## Lipids and lipophilic metabolites in human blood plasma from a chronic kidney disease cohort (reversed-phase, positive mode, late eluting)

Plasma from adults in a US chronic kidney disease cohort was analysed with an untargeted LC-MS/MS platform as part of a search for new blood markers of kidney filtration. This positive-ion reversed-phase method is tuned for hydrophobic compounds, so it mainly reports complex lipids, long-chain acylcarnitines and fat-soluble vitamins.

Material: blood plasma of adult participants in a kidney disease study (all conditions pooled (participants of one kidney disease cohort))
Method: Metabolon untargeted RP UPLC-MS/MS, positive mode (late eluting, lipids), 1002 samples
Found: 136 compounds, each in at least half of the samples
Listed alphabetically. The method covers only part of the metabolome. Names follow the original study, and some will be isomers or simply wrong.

compound,seen in
2-Aminooctanoic acid,961/1002
alpha-Tocopherol,1002/1002
Arachidonoylcholine,1002/1002
beta-Cryptoxanthin,777/1002
Bilirubin,955/1002
Bilirubin (tentative),995/1002
Biliverdin,997/1002
CAR 10:0,1002/1002
CAR 10:1,1002/1002
CAR 12:0,1002/1002
CAR 14:0,990/1002
CAR 14:1 (tentative),1002/1002
CAR 16:0,1002/1002
CAR 16:1 (tentative),1002/1002
CAR 17:0 (tentative),937/1002
CAR 18:0,1002/1002
CAR 18:1,1002/1002
CAR 18:2 (tentative),1002/1002
CAR 18:3 (tentative),867/1002
CAR 20:0 (tentative),691/1002
CAR 20:1 (tentative),934/1002
CAR 20:2 (tentative),928/1002
CAR 20:3 (tentative),978/1002
CAR 20:4,974/1002
CAR 22:0 (tentative),560/1002
CAR 24:0 (tentative),998/1002
CAR 24:1 (tentative),813/1002
CAR 26:0 (tentative),999/1002
CAR 26:1 (tentative),1002/1002
CAR 8:0,1002/1002
Carotene diol,1002/1002
Cer 18:0;O2/16:0,948/1002
Cer 18:1;O2/16:0,1002/1002
Cer 18:1;O2/18:0 (tentative),999/1002
Cholesterol,1002/1002
DG 18:1_18:2,870/1002
DG 18:2_18:2 (tentative),886/1002
Dihomo-linolenoylcholine,969/1002
Docosahexaenoylcholine,977/1002
gamma-Tocopherol or beta-Tocopherol,1002/1002
HexCer 18:1;O2/16:0,1002/1002
HexCer 18:1;O2/18:0,992/1002
HexCer 18:1;O2/24:1;OH (tentative),824/1002
LacCer 18:1;O2/16:0,1002/1002
LacCer 18:1;O2/24:1 (tentative),998/1002
Linoleoylcholine (tentative),1002/1002
LPC 16:0,1002/1002
LPC 16:1 (tentative),1002/1002
LPC 18:0,1002/1002
LPC 18:1,1002/1002
LPC 18:2,1002/1002
LPC 18:3 (tentative),1002/1002
LPC 20:4 (tentative),1002/1002
LPC 24:0,963/1002
LPC P-16:0 (tentative),1002/1002
LPE 16:0,1002/1002
LPE 18:0,1002/1002
LPE 18:1,999/1002
LPE 18:2 (tentative),1002/1002
LPE 20:4 (tentative),1002/1002
LPE P-16:0 (tentative),1002/1002
LPE P-18:0 (tentative),1002/1002
LPE P-18:1 (tentative),1002/1002
Oleoylcholine,1002/1002
Palmitoylcholine,1002/1002
PC 16:0/16:0,1002/1002
PC 16:0/16:1 (tentative),1002/1002
PC 16:0/18:0,1002/1002
PC 16:0/18:1,1002/1002
PC 16:0/18:2,1002/1002
PC 16:0/20:4,1002/1002
PC 16:1/18:3 (tentative),933/1002
PC 18:0/18:1,1002/1002
PC 18:0/18:2 (tentative),1002/1002
PC 18:0/20:4,1002/1002
PC 18:2/18:2,1002/1002
PC 18:2/18:3 (tentative),998/1002
PC 18:2/20:4 (tentative),947/1002
PC P-16:0/16:0 (tentative),1002/1002
PC P-16:0/16:1 (tentative),1002/1002
PC P-16:0/18:1 (tentative),1002/1002
PC P-16:0/18:2 (tentative),1002/1002
PC P-16:0/20:4 (tentative),1002/1002
PE 16:0/18:1,996/1002
PE 16:0/18:2,1002/1002
PE 16:0/20:4 (tentative),1002/1002
PE 18:0/18:1,999/1002
PE 18:0/18:2 (tentative),1002/1002
PE 18:0/20:4,1002/1002
PE P-16:0/18:1 (tentative),997/1002
PE P-16:0/18:2 (tentative),1002/1002
PE P-16:0/20:4 (tentative),1002/1002
PE P-18:0/18:1,1002/1002
PE P-18:0/18:2 (tentative),1002/1002
PE P-18:0/20:4 (tentative),1002/1002
Piperine,988/1002
Retinal,824/1002
Retinol,1002/1002
SM 18:0;O2/14:0 (tentative),1002/1002
SM 18:0;O2/16:0 (tentative),1002/1002
SM 18:0;O2/22:0 (tentative),1002/1002
SM 18:1;O2/14:0 or SM 16:1;O2/16:0 (tentative),1002/1002
SM 18:1;O2/18:0,1002/1002
SM 18:1;O2/18:1 or SM 18:2;O2/18:0,1002/1002
SM 18:1;O2/22:0 (tentative),1002/1002
SM 18:1;O2/22:1 or SM 18:2;O2/22:0 or SM 16:1;O2/24:1 (tentative),1002/1002
SM 18:1;O2/23:0 (tentative),1002/1002
SM 18:1;O2/24:0,1002/1002
SM 18:1;O2/24:1 or SM 18:2;O2/24:0 (tentative),1002/1002
SM 18:2;O2/16:0 or SM 18:1;O2/16:1 (tentative),1002/1002
SM 18:2;O2/18:1 (tentative),1002/1002
SM 18:2;O2/23:1 (tentative),1002/1002
SM 18:2;O2/24:2 (tentative),1002/1002
SM 32:2;O2 (tentative),1002/1002
SM 33:1;O2 (tentative),1002/1002
SM 33:2;O2 (tentative),998/1002
SM 34:1;O2,1002/1002
SM 35:1;O2,1002/1002
SM 36:0;O2 (tentative),1002/1002
SM 37:1;O2 (tentative),1002/1002
SM 38:0;O2 (tentative),996/1002
SM 38:1;O2 (tentative),1002/1002
SM 38:2;O2 (tentative),1002/1002
SM 38:3;O2 (tentative),994/1002
SM 39:1;O2 (tentative),1002/1002
SM 39:2;O2 (tentative),1002/1002
SM 40:3;O2 (tentative),1002/1002
SM 41:2;O2 (tentative),1002/1002
SM 42:3;O2 (tentative),1002/1002
SM 43:1;O2 (tentative),998/1002
Sphinganine,982/1002
Sphinganine 1-phosphate,968/1002
Sphingosine,998/1002
Sphingosine 1-phosphate,998/1002
Stearoylcholine (tentative),991/1002
Urobilin,600/1002

The list is dominated by the phospholipids and sphingolipids of circulating lipoproteins: phosphatidylcholines and phosphatidylethanolamines including plasmalogens, lysophospholipids, sphingomyelins, ceramides and hexosylceramides. Fat-soluble micronutrients (retinol, alpha-tocopherol, gamma- or beta-tocopherol, beta-cryptoxanthin) and the haem breakdown products bilirubin, biliverdin and urobilin are also detected. Many species are annotated only tentatively.